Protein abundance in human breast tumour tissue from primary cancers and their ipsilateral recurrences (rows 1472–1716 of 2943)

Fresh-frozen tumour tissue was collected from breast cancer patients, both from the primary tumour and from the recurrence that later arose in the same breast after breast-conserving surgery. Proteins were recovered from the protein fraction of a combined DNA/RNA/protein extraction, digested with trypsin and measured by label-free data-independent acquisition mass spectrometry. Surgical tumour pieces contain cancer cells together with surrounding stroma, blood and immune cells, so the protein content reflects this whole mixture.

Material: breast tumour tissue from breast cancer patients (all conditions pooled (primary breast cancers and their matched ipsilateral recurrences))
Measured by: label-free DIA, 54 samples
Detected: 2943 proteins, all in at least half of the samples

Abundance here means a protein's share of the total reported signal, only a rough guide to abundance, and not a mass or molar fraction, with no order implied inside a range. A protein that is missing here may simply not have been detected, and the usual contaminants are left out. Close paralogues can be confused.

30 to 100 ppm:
ABHD16A (Phosphatidylserine lipase ABHD16A)
ACAD9 (Complex I assembly factor ACAD9, mitochondrial)
ACOT13 (Acyl-coenzyme A thioesterase 13)
ACOT7 (Cytosolic acyl coenzyme A thioester hydrolase)
ACOX3 (Peroxisomal acyl-coenzyme A oxidase 3)
ACY1 (Aminoacylase-1)
AGA (N(4)-(beta-N-acetylglucosaminyl)-L-asparaginase)
AIDA (Axin interactor, dorsalization-associated protein)
AMPD2 (AMP deaminase 2)
ANP32B (Acidic leucine-rich nuclear phosphoprotein 32 family member B)
ANP32E (Acidic leucine-rich nuclear phosphoprotein 32 family member E)
AP1S1 (AP-1 complex subunit sigma-1A)
AP3M1 (AP-3 complex subunit mu-1)
AP3S1 (AP-3 complex subunit sigma-1)
APOM (Apolipoprotein M)
ARHGEF1 (Rho guanine nucleotide exchange factor 1)
ARL1 (ADP-ribosylation factor-like protein 1)
ARRB1 (Beta-arrestin-1)
ATAD2 (ATPase family AAA domain-containing protein 2)
ATP13A1 (Endoplasmic reticulum transmembrane helix translocase)
ATP1B1 (Sodium/potassium-transporting ATPase subunit beta-1)
ATP6V1H (V-type proton ATPase subunit H)
ATXN2L (Ataxin-2-like protein)
BAG3 (BAG family molecular chaperone regulator 3)
BCAP31 (B-cell receptor-associated protein 31)
BCAT2 (Branched-chain-amino-acid aminotransferase, mitochondrial)
CCDC166 (Coiled-coil domain-containing protein 166)
CCDC22 (Coiled-coil domain-containing protein 22)
CDK5RAP3 (CDK5 regulatory subunit-associated protein 3)
CES1 (Liver carboxylesterase 1)
CHMP4B (Charged multivesicular body protein 4b)
CLINT1 (Clathrin interactor 1)
CMAS (N-acylneuraminate cytidylyltransferase)
CNOT1 (CCR4-NOT transcription complex subunit 1)
COL3A1 (Collagen alpha-1(III) chain)
COPS7A (COP9 signalosome complex subunit 7a)
CPVL (Probable serine carboxypeptidase CPVL)
CRYBG1 (Beta/gamma crystallin domain-containing protein 1)
CTNNBL1 (Beta-catenin-like protein 1)
CZIB (CXXC motif containing zinc binding protein)
DBT (Lipoamide acyltransferase component of branched-chain alpha-keto acid dehydrogenase complex, mitochondrial)
DCLK1 (Serine/threonine-protein kinase DCLK1)
DCTN1 (Dynactin subunit 1)
DCTN4 (Dynactin subunit 4)
DDRGK1 (DDRGK domain-containing protein 1)
DDX21 (Nucleolar RNA helicase 2)
DDX39A (ATP-dependent RNA helicase DDX39A)
DEK (Protein DEK)
DERL1 (Derlin-1)
DHX30 (ATP-dependent RNA helicase DHX30)
DIS3 (Exosome complex exonuclease RRP44)
DNAJB1 (DnaJ homolog subfamily B member 1)
DNPH1 (5-hydroxymethyl-dUMP N-hydrolase)
DR1 (Protein Dr1)
DUT (Deoxyuridine 5'-triphosphate nucleotidohydrolase, mitochondrial)
DYNC1LI1 (Cytoplasmic dynein 1 light intermediate chain 1)
EDF1 (Endothelial differentiation-related factor 1)
EEF1E1 (Eukaryotic translation elongation factor 1 epsilon-1)
EFHD1 (EF-hand domain-containing protein D1)
EIF2B5 (Translation initiation factor eIF2B subunit epsilon)
ELOC (Elongin-C)
EMC2 (ER membrane protein complex subunit 2)
ENAH (Protein enabled homolog)
EPN2 (Epsin-2)
EXOC2 (Exocyst complex component 2)
FAP (Prolyl endopeptidase FAP)
FARP1 (FERM, ARHGEF and pleckstrin domain-containing protein 1)
FCGRT (IgG receptor FcRn large subunit p51)
FHL1 (Four and a half LIM domains protein 1)
FLAD1 (FAD synthase)
GAR1 (H/ACA ribonucleoprotein complex subunit 1)
GATD3 (Glutamine amidotransferase-like class 1 domain-containing protein 3, mitochondrial)
GBF1 (Golgi-specific brefeldin A-resistance guanine nucleotide exchange factor 1)
GBP1 (Guanylate-binding protein 1)
GCA (Grancalcin)
GIMAP4 (GTPase IMAP family member 4)
GLIPR2 (Golgi-associated plant pathogenesis-related protein 1)
GLS (Glutaminase kidney isoform, mitochondrial)
GLUL (Glutamine synthetase)
GNAI1 (Guanine nucleotide-binding protein G(i) subunit alpha-1)
GNAO1 (Guanine nucleotide-binding protein G(o) subunit alpha)
GNAQ (Guanine nucleotide-binding protein G(q) subunit alpha)
GSDMD (Gasdermin-D)
GUK1 (Guanylate kinase)
HLA-F (HLA class I histocompatibility antigen, alpha chain F)
HSD17B8 ((3R)-3-hydroxyacyl-CoA dehydrogenase)
IFI16 (Gamma-interferon-inducible protein 16)
IFI35 (Interferon-induced 35 kDa protein)
IFIT1 (Antiviral innate immune response effector IFIT1)
IGF2R (Cation-independent mannose-6-phosphate receptor)
IGFBP7 (Insulin-like growth factor-binding protein 7)
IGKV3-20 (Immunoglobulin kappa variable 3-20)
IKBIP (Inhibitor of nuclear factor kappa-B kinase-interacting protein)
IRS1 (Insulin receptor substrate 1)
ISOC2 (Isochorismatase domain-containing protein 2)
IST1 (IST1 homolog)
ISYNA1 (Inositol-3-phosphate synthase 1)
ITGA5 (Integrin alpha-5)
ITGAL (Integrin alpha-L)
ITGB2 (Integrin beta-2)
ITGB4 (Integrin beta-4)
KANK2 (KN motif and ankyrin repeat domain-containing protein 2)
KIAA1217 (Sickle tail protein homolog)
KPNA2 (Importin subunit alpha-1)
KTN1 (Kinectin)
LAMTOR3 (Ragulator complex protein LAMTOR3)
LEMD3 (Inner nuclear membrane protein Man1)
LETM1 (Mitochondrial proton/calcium exchanger protein)
LSM2 (U6 snRNA-associated Sm-like protein LSm2)
LSM8 (U6 snRNA-associated Sm-like protein LSm8)
LZIC (Protein LZIC)
MACROD1 (ADP-ribose glycohydrolase MACROD1)
MAPT (Microtubule-associated protein tau)
MAVS (Mitochondrial antiviral-signaling protein)
MECP2 (Methyl-CpG-binding protein 2)
MGST3 (Glutathione S-transferase 3, mitochondrial)
MMP2 (72 kDa type IV collagenase)
MPO (Myeloperoxidase)
MRPL49 (Large ribosomal subunit protein mL49)
MRPS34 (Small ribosomal subunit protein mS34)
MYO1F (Unconventional myosin-If)
NAE1 (NEDD8-activating enzyme E1 regulatory subunit)
NAGLU (Alpha-N-acetylglucosaminidase)
NDUFA5 (NADH dehydrogenase [ubiquinone] 1 alpha subcomplex subunit 5)
NDUFV2 (NADH dehydrogenase [ubiquinone] flavoprotein 2, mitochondrial)
NSDHL (Sterol-4-alpha-carboxylate 3-dehydrogenase, decarboxylating)
OAS2 (2'-5'-oligoadenylate synthase 2)
OCIAD1 (OCIA domain-containing protein 1)
OGA (Protein O-GlcNAcase)
OLFML3 (Olfactomedin-like protein 3)
ORM2 (Alpha-1-acid glycoprotein 2)
OSGEP (tRNA N6-adenosine threonylcarbamoyltransferase)
OSTF1 (Osteoclast-stimulating factor 1)
PADI2 (Protein-arginine deiminase type-2)
PAIP1 (Polyadenylate-binding protein-interacting protein 1)
PARVA (Alpha-parvin)
PCCA (Propionyl-CoA carboxylase alpha chain, mitochondrial)
PCCB (Propionyl-CoA carboxylase beta chain, mitochondrial)
PDCD5 (Programmed cell death protein 5)
PDE12 (2',5'-phosphodiesterase 12)
PDLIM3 (PDZ and LIM domain protein 3)
PICALM (Phosphatidylinositol-binding clathrin assembly protein)
PIP4K2C (Phosphatidylinositol 5-phosphate 4-kinase type-2 gamma)
PITHD1 (PITH domain-containing protein 1)
PLBD2 (Putative phospholipase B-like 2)
PLXNB2 (Plexin-B2)
PON2 (Serum paraoxonase/arylesterase 2)
PPL (Periplakin)
PRCP (Lysosomal Pro-X carboxypeptidase)
PREB (Guanine nucleotide-exchange factor SEC12)
PRMT5 (Protein arginine N-methyltransferase 5)
PRPF31 (U4/U6 small nuclear ribonucleoprotein Prp31)
PRPSAP2 (Phosphoribosyl pyrophosphate synthase-associated protein 2)
PSMA7 (Proteasome subunit alpha type-7)
PSMD1 (26S proteasome non-ATPase regulatory subunit 1)
PSMD4 (26S proteasome non-ATPase regulatory subunit 4)
PSMF1 (Proteasome inhibitor PI31 subunit)
PTGR1 (Prostaglandin reductase 1)
PTPN11 (Tyrosine-protein phosphatase non-receptor type 11)
PURA (Transcriptional activator protein Pur-alpha)
PXDN (Peroxidasin homolog)
PYCR1 (Pyrroline-5-carboxylate reductase 1, mitochondrial)
QNG1 (Queuosine 5'-phosphate N-glycosylase/hydrolase)
RAB27A (Ras-related protein Rab-27A)
RAB5A (Ras-related protein Rab-5A)
RAB6A (Ras-related protein Rab-6A)
RALA (Ras-related protein Ral-A)
RANBP2 (E3 SUMO-protein ligase RanBP2)
RBM12 (RNA-binding protein 12)
RBM39 (RNA-binding protein 39)
RBP1 (Retinol-binding protein 1)
RBP4 (Retinol-binding protein 4)
RDH11 (Retinol dehydrogenase 11)
RIC8A (Chaperone Ric-8A)
RMDN3 (Regulator of microtubule dynamics protein 3)
RPS15 (Small ribosomal subunit protein uS19)
RTCA (RNA 3'-terminal phosphate cyclase)
S100A14 (Protein S100-A14)
SAFB (Scaffold attachment factor B1)
SBDS (Ribosome maturation protein SBDS)
SCAMP2 (Secretory carrier-associated membrane protein 2)
SCARB2 (Lysosome membrane protein 2)
SEL1L (Protein sel-1 homolog 1)
SEPHS2 (Selenide, water dikinase 2)
SEPTIN11 (Septin-11)
SERBP1 (SERPINE1 mRNA-binding protein 1)
SGPL1 (Sphingosine-1-phosphate lyase 1)
SGSH (N-sulphoglucosamine sulphohydrolase)
SHTN1 (Shootin-1)
SKIC2 (Superkiller complex protein 2)
SLC25A10 (Mitochondrial dicarboxylate carrier)
SQSTM1 (Sequestosome-1)
SRPRA (Signal recognition particle receptor subunit alpha)
SRSF10 (Serine/arginine-rich splicing factor 10)
STAU1 (Double-stranded RNA-binding protein Staufen homolog 1)
STXBP3 (Syntaxin-binding protein 3)
TBC1D17 (TBC1 domain family member 17)
TBCD (Tubulin-specific chaperone D)
TCEA1 (Transcription elongation factor A protein 1)
THOP1 (Thimet oligopeptidase)
THUMPD1 (THUMP domain-containing protein 1)
TIMM50 (Mitochondrial import inner membrane translocase subunit TIM50)
TIMP3 (Metalloproteinase inhibitor 3)
TM9SF2 (Transmembrane 9 superfamily member 2)
TPR (Nucleoprotein TPR)
TPT1 (Translationally-controlled tumor protein)
TSG101 (Tumor susceptibility gene 101 protein)
TSR1 (Pre-rRNA-processing protein TSR1 homolog)
UBE2I (SUMO-conjugating enzyme UBC9)
UFC1 (Ubiquitin-fold modifier-conjugating enzyme 1)
UFD1 (Ubiquitin recognition factor in ER-associated degradation protein 1)
UQCRQ (Cytochrome b-c1 complex subunit 8)
UROD (Uroporphyrinogen decarboxylase)
USP39 (Ubiquitin carboxyl-terminal hydrolase 39)
UTRN (Utrophin)
VPS11 (Vacuolar protein sorting-associated protein 11 homolog)
VPS26B (Vacuolar protein sorting-associated protein 26B)
VPS29 (Vacuolar protein sorting-associated protein 29)
VTA1 (Vacuolar protein sorting-associated protein VTA1 homolog)
XPO7 (Exportin-7)

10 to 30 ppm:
ADD3 (Gamma-adducin)
COPS3 (COP9 signalosome complex subunit 3)
DARS2 (Aspartate--tRNA ligase, mitochondrial)
DNAJC13 (DnaJ homolog subfamily C member 13)
ESRP1 (Epithelial splicing regulatory protein 1)
EVL (Ena/VASP-like protein)
FARSA (Phenylalanine--tRNA ligase alpha subunit)
FEN1 (Flap endonuclease 1)
FUS (RNA-binding protein FUS)
GNL1 (Guanine nucleotide-binding protein-like 1)
HDHD2 (Haloacid dehalogenase-like hydrolase domain-containing protein 2)
HDHD5 (Haloacid dehalogenase-like hydrolase domain-containing 5)
HECTD3 (E3 ubiquitin-protein ligase HECTD3)
ITGB5 (Integrin beta-5)
MYBBP1A (Myb-binding protein 1A)
NUDT16 (U8 snoRNA-decapping enzyme)
PFDN6 (Prefoldin subunit 6)
PPP1R13L (RelA-associated inhibitor)
PPP2R2A (Serine/threonine-protein phosphatase 2A 55 kDa regulatory subunit B alpha isoform)
RAB13 (Ras-related protein Rab-13)
RPS17 (Small ribosomal subunit protein eS17)
SAA4 (Serum amyloid A-4 protein)
SRP54 (Signal recognition particle subunit SRP54)
TRAPPC3 (Trafficking protein particle complex subunit 3)
U2AF2 (Splicing factor U2AF 65 kDa subunit)